# DFM1, DER1-like family member protein 1 in Saccharomyces cerevisiae

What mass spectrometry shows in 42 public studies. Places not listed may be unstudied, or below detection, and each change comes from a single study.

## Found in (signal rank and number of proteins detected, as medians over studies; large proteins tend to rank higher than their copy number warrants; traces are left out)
- cultured cells	no. 1600 of 3700 (33 studies, middle half 1300 to 2000)

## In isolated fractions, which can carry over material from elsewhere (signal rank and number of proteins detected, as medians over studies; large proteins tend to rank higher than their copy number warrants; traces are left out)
- cultured cells, ER membranes, Elo3 immunoisolation	no. 100 of 2100 (1 study)
- cultured cells, 6,000 g pellet	no. 270 of 4000 (1 study)
- cultured cells, 3,000 g pellet	no. 310 of 3900 (1 study)
- cultured cells, 1,000 g pellet	no. 310 of 3900 (1 study)
- cultured cells, 12,000 g pellet	no. 370 of 3600 (1 study)
- cultured cells, vacuolar membrane	no. 370 of 2600 (1 study)
- cultured cells, ER membranes, Rtn1 immunoisolation	no. 390 of 1600 (1 study)
- cultured cells, 78,000 g pellet	no. 590 of 2800 (1 study)
- cultured cells, 24,000 g pellet	no. 710 of 3400 (1 study)
- cultured cells, mitochondria	no. 660 of 2800 (1 study)
- cultured cells, carbonate-washed membranes	no. 750 of 2900 (1 study)

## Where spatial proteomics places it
- endoplasmic reticulum	yeast cells

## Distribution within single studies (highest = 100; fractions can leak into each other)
- fractions of cultured cells: ER membranes, Rtn1 immunoisolation 100, carbonate-washed membranes 32, crude membranes 16, whole 6
- fractions of cultured cells: 100 kDa filter retentate 100, 30 kDa filter retentate 24, 50 kDa filter retentate 15
- fractions of cultured cells: 3,000 g pellet 100, 1,000 g pellet 92, 6,000 g pellet 89, 12,000 g pellet 48, down to 24,000 g pellet 20

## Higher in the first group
- tunicamycin (4 h) vs untreated — wild-type Saccharomyces cerevisiae cells grown in SCD medium — 3.8-fold (n=4)
- tunicamycin (2 h) vs untreated — wild-type Saccharomyces cerevisiae cells grown in SCD medium — 1.8-fold (n=4)
- tunicamycin (4 h) vs untreated, in rpn4 deletion cells — wild-type Saccharomyces cerevisiae cells grown in SCD medium — 2.4-fold (n=4)
- oleate vs glucose as carbon source — whole cells of Saccharomyces cerevisiae strain BY4741 — 1.9-fold (n=4)

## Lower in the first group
- two-compartment scale-down system with glucose gradients vs single well-mixed chemostat — glucose-limited chemostat cultures of Saccharomyces cerevisiae CEN.PK113-7D — 1.5-fold (n=18)
- Hsf1 depletion with Msn2/Msn4 deletion vs wild type, at 37 °C for 60 min — Saccharomyces cerevisiae cells — 1.9-fold (n=3)
- desiccated and rehydrated soluble fraction vs total lysate — clarified lysate of Saccharomyces cerevisiae BY4742 cells from log-phase culture — 3.2-fold (n=3)

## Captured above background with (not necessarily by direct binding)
- HA-PUB1 mutant N pull-down vs background control pull-down — anti-HA pull-downs from Saccharomyces cerevisiae cell lysates — 2.8-fold (n=5)
- ALFA-tagged Lcb1 pull-down vs untagged control pull-down — anti-ALFA pull-downs from Saccharomyces cerevisiae cells — 9.4-fold (n=3)
- V5-Pdr3 pull-down vs untagged control, both under import stress — anti-V5 pull-downs of V5-Pdr3 from W303 yeast cells vs anti-V5 pull-downs from W303 yeast cells (no V5 tag control) — 3.6-fold (n=2)

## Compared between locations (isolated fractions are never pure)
- Elo3-isolated ER membranes vs whole cell lysate — Saccharomyces cerevisiae cells expressing Elo3 bait grown in SCD complete medium — 20-fold higher (n=3)
- Rtn1-isolated ER membranes vs whole cell lysate — Saccharomyces cerevisiae cells expressing Rtn1 bait grown in SCD complete medium — 18-fold higher (n=3)

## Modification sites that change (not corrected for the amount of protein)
- S310 phosphorylation (Q12743): nitrogen starvation vs exponential growth, wild type — Saccharomyces cerevisiae wild-type cells grown in synthetic dextrose complete medium — 1.8-fold lower (n=6)
- S312 phosphorylation (Q12743): nitrogen starvation vs exponential growth, wild type — Saccharomyces cerevisiae wild-type cells grown in synthetic dextrose complete medium — 1.8-fold higher (n=6)
- T293 phosphorylation (Q12743): nitrogen starvation vs exponential growth, wild type — Saccharomyces cerevisiae wild-type cells grown in synthetic dextrose complete medium — 2.1-fold lower (n=6)